HSP90B1 (Endoplasmin), Macaca mulatta [I0FUR4]

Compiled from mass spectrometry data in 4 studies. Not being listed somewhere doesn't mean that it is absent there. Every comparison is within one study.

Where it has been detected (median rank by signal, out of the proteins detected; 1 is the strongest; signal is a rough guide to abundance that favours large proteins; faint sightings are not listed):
  seminal plasma | no. 300 of 1600 (1 study)
  entorhinal cortex | no. 390 of 1300 (1 study)
  primary visual cortex | no. 400 of 1200 (1 study)
  dorsolateral prefrontal cortex | no. 450 of 1100 (1 study)
  cerebrospinal fluid | no. 490 of 750 (1 study)

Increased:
  gestation day 110 vs day 85 — albumin-depleted amniotic fluid from pregnant rhesus macaques — 1.7× (n=7)
  gestation day 135 vs day 85 — albumin-depleted amniotic fluid from pregnant rhesus macaques — 1.4× (n=7)